Efl1 Elongation factor-like GTPase 1 in Rattus norvegicus

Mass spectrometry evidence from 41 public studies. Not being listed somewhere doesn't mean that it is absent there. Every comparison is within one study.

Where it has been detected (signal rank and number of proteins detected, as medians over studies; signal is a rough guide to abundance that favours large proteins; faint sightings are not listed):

  spermatids: no. 250 of 4200 (1 study)
  spermatocytes: no. 270 of 4300 (1 study)
  Sertoli cells: no. 480 of 4400 (1 study)
  heart primordium: no. 1400 of 7200 (1 study)
  primitive heart tube: no. 1400 of 7100 (1 study)
  kidney: no. 1900 of 7300 (3 studies, 1600 to 2900)
  neurointermediate lobe of pituitary: no. 1900 of 7000 (1 study)
  NR8383 cells: no. 1700 of 6000 (1 study)
  skeletal muscle: no. 1300 of 3400 (1 study)
  testis: no. 1600 of 4400 (2 studies, 1300 to 1900)
  lung: no. 2200 of 7600 (2 studies, 1500 to 2800)
  submandibular gland: no. 1800 of 4700 (1 study)
  cardiac fibroblasts: no. 1400 of 2800 (1 study)
  heart: no. 2200 of 6500 (2 studies, 1600 to 2700)
  astrocytes: no. 1700 of 3700 (1 study)
  spinal cord: no. 2300 of 6700 (2 studies, 1200 to 3500)
  hippocampus: no. 2400 of 6800 (4 studies, 130 to 2900)
  RCS cells: no. 1800 of 3400 (1 study)
  liver: no. 1900 of 3700 (5 studies, 750 to 2300)
  INS-1E cells: no. 3300 of 10000 (1 study)
  cerebellar white matter: no. 2300 of 4900 (1 study)
  left ventricle: no. 2400 of 5400 (1 study)
  left atrium: no. 2500 of 5600 (1 study)
  trigeminal ganglion: no. 2300 of 4800 (1 study)
  ovary: no. 1600 of 2400 (1 study)
  right ventricle: no. 2400 of 5300 (1 study)
  cardiomyocytes: no. 2000 of 3500 (2 studies, 1300 to 2600)
  PC12 cells: no. 2000 of 3700 (2 studies, 1700 to 2400)
  right atrium: no. 2500 of 5700 (1 study)
  cerebellum molecular layer: no. 2500 of 5100 (1 study)
  cultured neuronal cells: no. 2800 of 6300 (1 study)
  prostate: no. 2200 of 3900 (1 study)
  cortical neurons: no. 2400 of 4700 (1 study)
  INS-1 cells: no. 2600 of 5000 (1 study)
  thymus: no. 2600 of 3800 (1 study)
  bone marrow mesenchymal stromal cells: no. 3500 of 7300 (1 study)
  kidney tubules: no. 3300 of 5900 (1 study)
  frontal cortex: no. 3600 of 5800 (2 studies, 3300 to 3900)
  glomerulus: no. 4100 of 6200 (1 study)

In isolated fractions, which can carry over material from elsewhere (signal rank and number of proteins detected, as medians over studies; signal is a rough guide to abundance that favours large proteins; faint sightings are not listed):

  INS-1E cells, cytoplasm: no. 1400 of 6800 (1 study)

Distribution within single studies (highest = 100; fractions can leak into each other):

  fractions of INS-1E cells: cytoplasm 100, whole 30, membranes 2, nucleus 2

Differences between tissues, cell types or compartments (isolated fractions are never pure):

  Rattus norvegicus INS-1E cells; cytoplasm vs total lysate: 2.6x higher (n=3)
  Rattus norvegicus INS-1E cells; membrane fraction vs total lysate: 16x lower (n=3)
  Rattus norvegicus INS-1E cells; nucleus vs total lysate: 14x lower (n=3)